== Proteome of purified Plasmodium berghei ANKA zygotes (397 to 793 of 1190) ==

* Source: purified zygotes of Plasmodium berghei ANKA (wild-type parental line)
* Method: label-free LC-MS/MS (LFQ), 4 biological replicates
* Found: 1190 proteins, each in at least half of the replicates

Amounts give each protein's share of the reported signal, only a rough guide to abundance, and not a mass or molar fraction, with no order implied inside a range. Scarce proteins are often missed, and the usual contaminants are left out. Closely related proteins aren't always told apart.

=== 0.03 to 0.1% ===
* 40S ribosomal protein S10, putative (PBANKA_0617200)
* protein kinase c inhibitor-like protein, putative (PBANKA_0713300)
* importin alpha re-exporter, putative (PBANKA_0833600)
* multiprotein-bridging factor 1, putative (PBANKA_0920000)
* mitochondrial acidic protein MAM33, putative (PBANKA_1010000)
* membrane associated histidine-rich protein 1a (PBANKA_1145800)
* eukaryotic translation initiation factor 2 subunit beta, putative (PBANKA_1209000)
* Plasmodium exported protein (PHIST), unknown function (PBANKA_1229000)
* thioredoxin peroxidase 2, putative (PBANKA_1430800)
* cytochrome b5, putative (PBANKA_1447000)

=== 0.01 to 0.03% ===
* Calcium-dependent protein kinase 1 (CDPK1)
* MYND-type zinc finger protein, putative (PBANKA_0101000)
* RNA-binding protein, putative (PBANKA_0103900)
* conserved Plasmodium protein, unknown function (PBANKA_0105300)
* coatomer alpha subunit, putative (PBANKA_0105400)
* glutaredoxin-like protein (PBANKA_0105500)
* translation initiation factor IF-2, putative (PBANKA_0105600)
* early transcribed membrane protein (PBANKA_0201600)
* TatD-like deoxyribonuclease (PBANKA_0201800)
* conserved Plasmodium protein, unknown function (PBANKA_0205000)
* ras-related protein Rab-5C, putative (PBANKA_0206500)
* dynein heavy chain, putative (PBANKA_0214000)
* Plasmodium exported protein, unknown function (PBANKA_0300600)
* aspartate aminotransferase, putative (PBANKA_0302300)
* adenylosuccinate lyase, putative (PBANKA_0304300)
* 60S ribosomal protein L37ae, putative (PBANKA_0307000)
* peptide chain release factor subunit 1, putative (PBANKA_0309100)
* protein SIS1, putative (PBANKA_0310000)
* acyl-CoA synthetase, putative (PBANKA_0311800)
* conserved Plasmodium protein, unknown function (PBANKA_0314600)
* replication factor C subunit 2, putative (PBANKA_0314700)
* small nuclear ribonucleoprotein Sm D2, putative (PBANKA_0315200)
* replication factor C subunit 1, putative (PBANKA_0316000)
* N-ethylmaleimide-sensitive fusion protein, putative (PBANKA_0401600)
* conserved Plasmodium membrane protein, unknown function (PBANKA_0403800)
* ubiquitin-conjugating enzyme E2, putative (PBANKA_0404200)
* P-loop containing nucleoside triphosphate hydrolase, putative (PBANKA_0404300)
* 40S ribosomal protein S23, putative (PBANKA_0405300)
* eukaryotic translation initiation factor 3 subunit K, putative (PBANKA_0408600)
* HSP20-like chaperone, putative (PBANKA_0411700)
* eukaryotic translation initiation factor 4E, putative (PBANKA_0412800)
* inorganic pyrophosphatase, putative (PBANKA_0414100)
* coatomer subunit beta, putative (PBANKA_0415500)
* dynein heavy chain, putative (PBANKA_0416100)
* PH domain-containing protein (PBANKA_0417200)
* 60S ribosomal protein L32, putative (PBANKA_0417500)
* ATP-dependent RNA helicase DDX60, putative (PBANKA_0418000)
* phosphomannomutase, putative (PBANKA_0501700)
* flagellar outer arm dynein-associated protein, putative (PBANKA_0504300)
* dynein heavy chain, putative (PBANKA_0507300)
* conserved Plasmodium protein, unknown function (PBANKA_0509700)
* peroxiredoxin, putative (PBANKA_0511400)
* 26S proteasome regulatory subunit RPN9, putative (PBANKA_0514500)
* leucine-rich repeat protein (PBANKA_0516600)
* conserved Plasmodium protein, unknown function (PBANKA_0519900)
* antigen UB05, putative (PBANKA_0520900)
* glideosome associated protein with multiple membrane spans 2, putative (PBANKA_0523900)
* early transcribed membrane protein (PBANKA_0524200)
* tryptophan-rich protein (PBANKA_0524300)
* early transcribed membrane protein (PBANKA_0524800)
* mitochondrial phosphate carrier protein, putative (PBANKA_0601100)
* ubiquitin-conjugating enzyme E2, putative (PBANKA_0602800)
* conserved Plasmodium protein, unknown function (PBANKA_0604900)
* eukaryotic translation initiation factor 5, putative (PBANKA_0605300)
* conserved Plasmodium protein, unknown function (PBANKA_0605400)
* protein phosphatase PPM11, putative (PBANKA_0607400)
* U6 snRNA-associated Sm-like protein LSm7, putative (PBANKA_0607600)
* heat shock protein DNAJ homologue Pfj4, putative (PBANKA_0609900)
* DNA replication licensing factor MCM5, putative (PBANKA_0610200)
* DNA polymerase alpha catalytic subunit A, putative (PBANKA_0613200)
* conserved Plasmodium protein, unknown function (PBANKA_0618600)
* conserved Plasmodium protein, unknown function (PBANKA_0620800)
* HECT-like E3 ubiquitin ligase, putative (PBANKA_0704500)
* DnaJ protein, putative (PBANKA_0706800)
* RNA-binding protein, putative (PBANKA_0707400)
* 60S ribosomal protein L22, putative (PBANKA_0709100)
* conserved Plasmodium protein, unknown function (PBANKA_0709400)
* BEM46-like protein, putative (PBANKA_0712200)
* adenylate kinase 2, putative (PBANKA_0713900)
* eukaryotic translation initiation factor 3 subunit G, putative (PBANKA_0715200)
* phosphoglucomutase-2 (PBANKA_0715500)
* lysine decarboxylase-like protein, putative (PBANKA_0715700)
* structural maintenance of chromosomes protein 3, putative (PBANKA_0716000)
* conserved Plasmodium protein, unknown function (PBANKA_0719100)
* conserved Plasmodium protein, unknown function (PBANKA_0719700)
* erythrocyte membrane-associated antigen, putative (PBANKA_0801200)
* 60S ribosomal protein L37, putative (PBANKA_0804000)
* DNA-directed RNA polymerase II subunit RPB1, putative (PBANKA_0807000)
* apoptosis-related protein, putative (PBANKA_0810500)
* alkaline phosphatase, putative (PBANKA_0813400)
* 26S proteasome regulatory subunit RPN8, putative (PBANKA_0813900)
* eukaryotic translation initiation factor 3 subunit F, putative (PBANKA_0819300)
* protein disulfide isomerase, putative (PBANKA_0820300)
* ubiquitin-like protein, putative (PBANKA_0823000)
* V-type proton ATPase subunit E, putative (PBANKA_0835300)
* erythrocyte membrane associated protein 1 (PBANKA_0836800)
* coatomer subunit gamma, putative (PBANKA_0903900)
* 40S ribosomal protein S21, putative (PBANKA_0905000)
* translation initiation factor eIF-1A, putative (PBANKA_0905600)
* 60S ribosomal protein L35ae, putative (PBANKA_0906400)
* 60S ribosomal protein L28, putative (PBANKA_0906500)
* casein kinase 1, putative (PBANKA_0912100)
* coatomer subunit delta, putative (PBANKA_0913700)
* armadillo repeat protein PF16 (PBANKA_0917400)
* structural maintenance of chromosomes protein 1, putative (PBANKA_0917500)
* major facilitator superfamily-related transporter, putative (PBANKA_0918300)
* 26S proteasome regulatory subunit RPN7, putative (PBANKA_0919000)
* prefoldin subunit 5, putative (PBANKA_0920100)
* kelch domain-containing protein, putative (PBANKA_0922500)
* small nuclear ribonucleoprotein Sm D1, putative (PBANKA_0922800)
* GrpE protein homolog, mitochondrial, putative (PBANKA_0923600)
* ethanolamine kinase, putative (PBANKA_0923700)
* 13 kDa ribonucleoprotein-associated protein, putative (PBANKA_0924400)
* conserved Plasmodium protein, unknown function (PBANKA_0924800)
* dynein heavy chain, putative (PBANKA_0925400)
* exported protein 1 (PBANKA_0926700)
* insulinase, putative (PBANKA_0929800)
* deubiquinating/deneddylating enzyme, putative (PBANKA_0930900)
* heat shock protein 101 (PBANKA_0931200)
* berghepain-2 (PBANKA_0932400)
* mitogen-activated protein kinase 2 (PBANKA_0933700)
* glyoxalase I, putative (PBANKA_0933900)
* replication factor C subunit 5, putative (PBANKA_0936500)
* vacuolar protein sorting-associated protein 35, putative (PBANKA_0937100)
* heat shock protein J2, putative (PBANKA_0938300)
* RuvB-like helicase 2, putative (PBANKA_0940900)
* conserved Apicomplexan protein, unknown function (PBANKA_0941100)
* phenylalanine--tRNA ligase beta subunit, putative (PBANKA_0942900)
* coatomer subunit beta, putative (PBANKA_1014900)
* conserved Plasmodium protein, unknown function (PBANKA_1019700)
* glycine--tRNA ligase, putative (PBANKA_1022800)
* myosin-specific chaperone UNC, putative (PBANKA_1023000)
* conserved Plasmodium protein, unknown function (PBANKA_1023500)
* prefoldin subunit 2, putative (PBANKA_1025800)
* 60S ribosomal protein L10, putative (PBANKA_1028400)
* 26S proteasome regulatory subunit RPN13, putative (PBANKA_1028700)
* glycylpeptide N-tetradecanoyltransferase, putative (PBANKA_1029800)
* rhoptry-associated protein 1 (PBANKA_1032100)
* cytidine triphosphate synthetase, putative (PBANKA_1032300)
* DNA damage-inducible protein 1, putative (PBANKA_1033200)
* glideosome associated protein with multiple membrane spans 3, putative (PBANKA_1035400)
* vacuolar protein sorting-associated protein 29, putative (PBANKA_1035500)
* conserved Plasmodium protein, unknown function (PBANKA_1038800)
* ribosomal protein S27a, putative (PBANKA_1039400)
* choline kinase (PBANKA_1040100)
* rhoptry-associated protein 2/3 (PBANKA_1101400)
* serine/arginine-rich splicing factor 12, putative (PBANKA_1103000)
* 60S ribosomal protein L31, putative (PBANKA_1103400)
* DNA mismatch repair protein MSH6, putative (PBANKA_1105100)
* conserved protein, unknown function (PBANKA_1108000)
* glutathione synthetase (PBANKA_1111800)
* orotate phosphoribosyltransferase, putative (PBANKA_1112400)
* conserved Plasmodium protein, unknown function (PBANKA_1112700)
* ras-related protein Rab-1A, putative (PBANKA_1113500)
* glideosome-associated protein 40, putative (PBANKA_1115300)
* BolA-like protein, putative (PBANKA_1115400)
* malate:quinone oxidoreductase, putative (PBANKA_1116300)
* mitochondrial import receptor subunit TOM40, putative (PBANKA_1116500)
* conserved Plasmodium protein, unknown function (PBANKA_1117400)
* acyl-CoA synthetase, putative (PBANKA_1118700)
* pyridoxine biosynthesis protein PDX1, putative (PBANKA_1120200)
* nascent polypeptide-associated complex subunit alpha, putative (PBANKA_1120700)
* ATPase, putative (PBANKA_1125500)
* acetyl-CoA synthetase, putative (PBANKA_1126500)
* ubiquitin-conjugating enzyme E2, putative (PBANKA_1132600)
* actin-depolymerizing factor 2 (PBANKA_1137500)
* reticulon-like protein, putative (PBANKA_1139900)
* conserved Plasmodium protein, unknown function (PBANKA_1142800)
* suppressor of kinetochore protein 1, putative (PBANKA_1142900)
* ABC transporter E family member 1, putative (PBANKA_1144100)
* conserved Plasmodium protein, unknown function (PBANKA_1144800)
* conserved Plasmodium protein, unknown function (PBANKA_1145500)
* Plasmodium exported protein, unknown function (PBANKA_1200600)
* transformer-2 protein homolog beta, putative (PBANKA_1200800)
* conserved Plasmodium protein, unknown function (PBANKA_1201100)
* dolichyl-phosphate-mannose--protein mannosyltransferase, putative (PBANKA_1209100)
* inner membrane complex sub-compartment protein 1 (PBANKA_1209400)
* peptidase, putative (PBANKA_1217000)
* protein phosphatase inhibitor 2, putative (PBANKA_1218500)
* lysophospholipase, putative (PBANKA_1220200)
* coatomer subunit epsilon, putative (PBANKA_1222300)
* ubiquitin regulatory protein, putative (PBANKA_1222400)
* ras-related protein Rab-18, putative (PBANKA_1223300)
* V-type proton ATPase subunit a, putative (PBANKA_1223800)
* DnaJ protein, putative (PBANKA_1224200)
* serine/threonine protein phosphatase 2B catalytic subunit A (PBANKA_1227400)
* mannose-6-phosphate isomerase, putative (PBANKA_1228400)
* pyridoxal kinase, putative (PBANKA_1230800)
* 40S ribosomal protein S11, putative (PBANKA_1231000)
* phosducin-like protein, putative (PBANKA_1231200)
* proteasome subunit beta type-1, putative (PBANKA_1233100)
* FoP domain-containing protein, putative (PBANKA_1234500)
* U6 snRNA-associated Sm-like protein LSm2, putative (PBANKA_1235100)
* ribosome-interacting GTPase 1, putative (PBANKA_1239200)
* ubiquitin-conjugating enzyme E2 N, putative (PBANKA_1241900)
* ubiquitin carboxyl-terminal hydrolase 14, putative (PBANKA_1242000)
* AP-1 complex subunit beta, putative (PBANKA_1242700)
* fam-a protein (PBANKA_1246161)
* translocation protein sec62, putative (PBANKA_1302200)
* vesicle-associated membrane protein, putative (PBANKA_1303700)
* conserved Plasmodium protein, unknown function (PBANKA_1305000)
* replication factor A protein 3, putative (PBANKA_1306000)
* heat shock protein 90, putative (PBANKA_1307800)
* histidine--tRNA ligase, putative (PBANKA_1308900)
* LCCL domain-containing protein (PBANKA_1315300)
* conserved Plasmodium protein, unknown function (PBANKA_1320200)
* conserved Plasmodium protein, unknown function (PBANKA_1320400)
* ATP-dependent RNA helicase DBP5, putative (PBANKA_1322700)
* ubiquitin carboxyl-terminal hydrolase isozyme L3, putative (PBANKA_1324100)
* 40S ribosomal protein S28e, putative (PBANKA_1325000)
* valine--tRNA ligase, putative (PBANKA_1325600)
* cytochrome c1 precursor, putative (PBANKA_1326300)
* replication factor C subunit 3, putative (PBANKA_1326800)
* fam-a protein (PBANKA_1327300)
* conserved Plasmodium protein, unknown function (PBANKA_1331400)
* exported protein 2 (PBANKA_1334300)
* splicing factor 1, putative (PBANKA_1337100)
* nucleoside-diphosphatase, putative (PBANKA_1337400)
* 60S ribosomal protein L23, putative (PBANKA_1338600)
* phosphoribosylpyrophosphate synthetase, putative (PBANKA_1340300)
* RNA-binding protein, putative (PBANKA_1341500)
* chromatin assembly factor 1 subunit, putative (PBANKA_1344300)
* PITH domain-containing protein, putative (PBANKA_1345000)
* eukaryotic translation initiation factor 6, putative (PBANKA_1347600)
* 20 kDa chaperonin, putative (PBANKA_1347800)
* conserved protein, unknown function (PBANKA_1348100)
* chaperone binding protein, putative (PBANKA_1348900)
* MSP7-like protein (PBANKA_1349000)
* MSP7-like protein (PBANKA_1349100)
* MSP7-like protein (PBANKA_1349200)
* nuclear movement protein, putative (PBANKA_1350600)
* ras-related protein Rab-11B, putative (PBANKA_1354100)
* aconitate hydratase, putative (PBANKA_1355200)
* casein kinase II beta chain, putative (PBANKA_1355500)
* protein transport protein SEC61 subunit alpha, putative (PBANKA_1359000)
* 60S ribosomal protein L17, putative (PBANKA_1364200)
* Plasmodium exported protein, unknown function (PBANKA_1400700)
* DNA ligase I, putative (PBANKA_1402600)
* V-type proton ATPase subunit H, putative (PBANKA_1405100)
* conserved Plasmodium protein, unknown function (PBANKA_1407000)
* eukaryotic translation initation factor 4 gamma, putative (PBANKA_1411300)
* golgi protein 1, putative (PBANKA_1418300)
* conserved Plasmodium protein, unknown function (PBANKA_1420300)
* histone H2B variant, putative (PBANKA_1420600)
* 4-nitrophenylphosphatase, putative (PBANKA_1421300)
* importin beta, putative (PBANKA_1422400)
* conserved Plasmodium protein, unknown function (PBANKA_1424200)
* ER membrane protein complex subunit 1, putative (PBANKA_1426300)
* cullin-1, putative (PBANKA_1426500)
* dynein light chain 1, putative (PBANKA_1429400)
* PPPDE peptidase domain-containing protein, putative (PBANKA_1433500)
* dynamin-like protein, putative (PBANKA_1434100)
* arginine--tRNA ligase, putative (PBANKA_1434200)
* conserved Plasmodium protein, unknown function (PBANKA_1437200)
* conserved Plasmodium protein, unknown function (PBANKA_1437700)
* BRO1 domain-containing protein, putative (PBANKA_1439100)
* histone chaperone ASF1, putative (PBANKA_1439400)
* protein transport protein SEC13, putative (PBANKA_1445400)
* clustered-asparagine-rich protein, putative (PBANKA_1450700)
* conserved Plasmodium protein, unknown function (PBANKA_1451500)
* replication factor C subunit 4, putative (PBANKA_1455100)
* HSP20-like chaperone, putative (PBANKA_1463900)
* cGMP-dependent protein kinase (PKG)
* Subtilisin-like protease 1 (SUB1)

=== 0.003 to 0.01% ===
* Transcription factor AP2-Z (ap2-z)
* Flap endonuclease 1 (FEN1)
* zinc finger protein, putative (PBANKA_0100800)
* UMP-CMP kinase, putative (PBANKA_0202300)
* kinesin-8, putative (PBANKA_0202700)
* phenylalanine--tRNA ligase alpha subunit, putative (PBANKA_0203800)
* secreted ookinete protein, putative (PBANKA_0204800)
* conserved Plasmodium protein, unknown function (PBANKA_0205200)
* centrin-1, putative (PBANKA_0206300)
* V-type proton ATPase subunit C, putative (PBANKA_0207200)
* RAP protein, putative (PBANKA_0208100)
* actin-related protein (PBANKA_0209300)
* IMP1-like protein, putative (PBANKA_0214500)
* DNA-directed RNA polymerase II subunit RPB2, putative (PBANKA_0312400)
* serine/threonine protein kinase, putative (PBANKA_0401100)
* lipoamide acyltransferase component of branched-chain alpha-keto acid dehydrogenase complex, putative (PBANKA_0402300)
* EH domain-containing protein, putative (PBANKA_0402800)
* activator of Hsp90 ATPase, putative (PBANKA_0406700)
* pre-mRNA-processing factor 19, putative (PBANKA_0406800)
* conserved protein, unknown function (PBANKA_0409800)
* GTPase-activating protein, putative (PBANKA_0417400)
* DNA polymerase delta catalytic subunit, putative (PBANKA_0501300)
* merozoite TRAP-like protein (PBANKA_0512800)
* conserved Plasmodium protein, unknown function (PBANKA_0519100)
* conserved Plasmodium protein, unknown function (PBANKA_0519400)
* enhancer of rudimentary homolog, putative (PBANKA_0520600)
* pre-mRNA-splicing helicase BRR2, putative (PBANKA_0522900)
* shewanella-like protein phosphatase 2, putative (PBANKA_0604700)
* mitochondrial ACP precursor, putative (PBANKA_0606800)
* conserved Plasmodium protein, unknown function (PBANKA_0614000)
* NIMA related kinase 4 (PBANKA_0616700)
* ubiquitin conjugation factor E4 B, putative (PBANKA_0704100)
* conserved Plasmodium protein, unknown function (PBANKA_0704700)
* protein transport protein SEC61 subunit beta, putative (PBANKA_0709000)
* 2-oxoglutarate dehydrogenase E1 component, putative (PBANKA_0710100)
* U6 snRNA-associated Sm-like protein LSm3, putative (PBANKA_0710900)
* conserved Plasmodium protein, unknown function (PBANKA_0711200)
* chaperone protein ClpB1, putative (PBANKA_0714200)
* nuclear cap-binding protein subunit 2, putative (PBANKA_0717500)
* protein SOC1 (PBANKA_0720200)
* centrin, putative (PBANKA_0800600)
* conserved Plasmodium protein, unknown function (PBANKA_0801500)
* E3 ubiquitin-protein ligase, putative (PBANKA_0802300)
* 40S ribosomal protein S29, putative (PBANKA_0803400)
* conserved Plasmodium protein, unknown function (PBANKA_0804100)
* small nuclear ribonucleoprotein Sm D3, putative (PBANKA_0811000)
* selenide water dikinase, putative (PBANKA_0811600)
* SAP domain-containing protein, putative (PBANKA_0813500)
* conserved Plasmodium protein, unknown function (PBANKA_0815400)
* ubiquitin-conjugating enzyme E2, putative (PBANKA_0821900)
* zinc finger protein, putative (PBANKA_0828000)
* cytochrome c oxidase subunit 5B, putative (PBANKA_0828600)
* calcyclin-binding protein, putative (PBANKA_0834000)
* cAMP-dependent protein kinase catalytic subunit (PBANKA_0835600)
* fam-a protein (PBANKA_0837201)
* conserved Plasmodium protein, unknown function (PBANKA_0902900)
* CLPTM1 domain-containing protein, putative (PBANKA_0911400)
* signal recognition particle subunit SRP72, putative (PBANKA_0912200)
* apical membrane antigen 1 (PBANKA_0915000)
* ubiquitin-like protein, putative (PBANKA_0916400)
* bifunctional farnesyl/geranylgeranyl diphosphate synthase, putative (PBANKA_0919800)
* protein disulfide-isomerase, putative (PBANKA_0920900)
* conserved Plasmodium protein, unknown function (PBANKA_0927200)
* nucleolar protein 56, putative (PBANKA_0929600)
* UDP-galactose transporter, putative (PBANKA_0934300)
* RNA-binding protein, putative (PBANKA_0937200)
* CCR4-NOT transcription complex subunit 1, putative (PBANKA_0943100)
* casein kinase II beta chain, putative (PBANKA_0943200)
* conserved Plasmodium protein, unknown function (PBANKA_1002000)
* pre-mRNA-processing-splicing factor 8, putative (PBANKA_1003100)
* replication protein A1, large subunit, putative (PBANKA_1007200)
* conserved Plasmodium protein, unknown function (PBANKA_1008000)
* ataxin-2 like protein, putative (PBANKA_1009100)
* methionine aminopeptidase 2, putative (PBANKA_1010200)
* H/ACA ribonucleoprotein complex subunit 4, putative (PBANKA_1025200)
* conserved Plasmodium protein, unknown function (PBANKA_1026300)
* conserved Plasmodium protein, unknown function (PBANKA_1033100)
* glycerophosphodiester phosphodiesterase, putative (PBANKA_1035900)
* skeleton-binding protein 1 (PBANKA_1101300)
* conserved Plasmodium protein, unknown function (PBANKA_1105500)
* cell differentiation protein, putative (PBANKA_1107200)
* nuclear protein localization protein 4, putative (PBANKA_1107300)
* prefoldin subunit 6, putative (PBANKA_1111600)
* nuclear polyadenylated RNA-binding protein NAB2, putative (PBANKA_1122000)
* SNF2 helicase, putative (PBANKA_1123500)
* HECT-domain (ubiquitin-transferase), putative (PBANKA_1126800)
* conserved Plasmodium protein, unknown function (PBANKA_1132400)
* zinc finger protein, putative (PBANKA_1134900)
* protein transport protein Sec24A, putative (PBANKA_1137200)
* polyubiquitin binding protein, putative (PBANKA_1139400)
* U5 small nuclear ribonucleoprotein component, putative (PBANKA_1202200)
* RNA-binding protein, putative (PBANKA_1202700)
* phosducin-like protein, putative (PBANKA_1204800)
* conserved Plasmodium protein, unknown function (PBANKA_1204900)
* DNA repair protein RAD23, putative (PBANKA_1210100)
* conserved Plasmodium protein, unknown function (PBANKA_1211700)
* conserved Plasmodium protein, unknown function (PBANKA_1218600)
* tubulin gamma chain, putative (PBANKA_1226600)
* ubiquitin carboxyl-terminal hydrolase 2, putative (PBANKA_1231500)
* secreted ookinete protein, putative (PBANKA_1233600)
* bis(5-nucleosyl)-tetraphosphatase (PBANKA_1235300)
* conserved Plasmodium protein, unknown function (PBANKA_1243600)
* vacuolar-sorting protein SNF7, putative (PBANKA_1305700)
* conserved Plasmodium protein, unknown function (PBANKA_1309500)
* methyltransferase, putative (PBANKA_1318900)
* AP-1 complex subunit gamma, putative (PBANKA_1319200)
* DNA polymerase alpha subunit B, putative (PBANKA_1326900)
* conserved Plasmodium protein, unknown function (PBANKA_1332100)
* dihydroorotase, putative (PBANKA_1336100)
* SNARE protein, putative (PBANKA_1339900)
* ER lumen protein retaining receptor 1, putative (PBANKA_1345400)
* elongation factor Tu, putative (PBANKA_1345600)
* RNA-binding protein, putative (PBANKA_1345800)
* conserved Plasmodium protein, unknown function (PBANKA_1348500)
* kelch protein K13, putative (PBANKA_1356700)
* conserved Plasmodium protein, unknown function (PBANKA_1358700)
* dynactin subunit 2, putative (PBANKA_1358900)
* ethanolamine-phosphate cytidylyltransferase (PBANKA_1360500)
* conserved Plasmodium protein, unknown function (PBANKA_1403800)
* tRNA (adenine(58)-N(1))-methyltransferase catalytic subunit TRM61, putative (PBANKA_1414200)
* CS domain protein, putative (PBANKA_1424400)
* conserved protein, unknown function (PBANKA_1426100)
* protein phosphatase PPM7 (PBANKA_1427000)
* RuvB-like helicase 1, putative (PBANKA_1427700)
* conserved Plasmodium protein, unknown function (PBANKA_1431500)
* glycerol-3-phosphate dehydrogenase (PBANKA_1431900)
* secreted ookinete protein, putative (PBANKA_1434400)
* zinc finger protein, putative (PBANKA_1435200)
* conserved Plasmodium protein, unknown function (PBANKA_1443900)
* ATP-dependent protease subunit ClpQ, putative (PBANKA_1445100)
* splicing factor 3B subunit 3, putative (PBANKA_1449400)
* vacuolar protein sorting-associated protein 26, putative (PBANKA_1463200)
* Protein YOP1 homolog (YOP1)